# Arabidopsis thaliana CESA8 – Cellulose synthase A catalytic subunit 8 [UDP-forming]

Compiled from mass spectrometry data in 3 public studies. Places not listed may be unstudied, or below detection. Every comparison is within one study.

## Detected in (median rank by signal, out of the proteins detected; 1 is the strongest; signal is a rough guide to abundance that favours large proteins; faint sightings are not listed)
• root [#4200 of 7800 (2 studies, 3200 to 5200)]

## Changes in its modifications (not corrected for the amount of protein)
• K115 ubiquitination (K-ε-GG) (Q8LPK5): 10-day-old Arabidopsis thaliana seedlings; dexamethasone (10 µM, 6 h, VND7 induction) vs mock, in VND7-VP16-GR line: quantified only in VND7 DEX (n=4)
• K359 ubiquitination (K-ε-GG) (Q8LPK5): 10-day-old Arabidopsis thaliana seedlings; dexamethasone (10 µM, 6 h, VND7 induction) vs mock, in VND7-VP16-GR line: quantified only in VND7 DEX (n=4)
• K384 ubiquitination (K-ε-GG) (Q8LPK5): 10-day-old Arabidopsis thaliana seedlings; dexamethasone (10 µM, 6 h, VND7 induction) vs mock, in VND7-VP16-GR line: quantified only in VND7 DEX (n=4)
• K511 ubiquitination (K-ε-GG) (Q8LPK5): 10-day-old Arabidopsis thaliana seedlings; dexamethasone (10 µM, 6 h, VND7 induction) vs mock, in VND7-VP16-GR line: quantified only in VND7 DEX (n=4)
• K576 ubiquitination (K-ε-GG) (Q8LPK5): 10-day-old Arabidopsis thaliana seedlings; dexamethasone (10 µM, 6 h, VND7 induction) vs mock, in VND7-VP16-GR line: quantified only in VND7 DEX (n=4)
• K587 ubiquitination (K-ε-GG) (Q8LPK5): 10-day-old Arabidopsis thaliana seedlings; dexamethasone (10 µM, 6 h, VND7 induction) vs mock, in VND7-VP16-GR line: quantified only in VND7 DEX (n=4)
• K590 ubiquitination (K-ε-GG) (Q8LPK5): 10-day-old Arabidopsis thaliana seedlings; dexamethasone (10 µM, 6 h, VND7 induction) vs mock, in VND7-VP16-GR line: quantified only in VND7 DEX (n=4)
• K72 ubiquitination (K-ε-GG) (Q8LPK5): 10-day-old Arabidopsis thaliana seedlings; dexamethasone (10 µM, 6 h, VND7 induction) vs mock, in VND7-VP16-GR line: quantified only in VND7 DEX (n=4)